Fibronectin (ROHU_018088) in Labeo rohita

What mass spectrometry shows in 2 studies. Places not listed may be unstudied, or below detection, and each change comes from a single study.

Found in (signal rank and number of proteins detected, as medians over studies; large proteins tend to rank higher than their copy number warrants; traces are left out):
• intestine: #35 of 2000 (1 study)
• kidney (Labeo rohita with Edwardsiella tarda): #22 of 660 (1 study)
• kidney: #32 of 820 (1 study)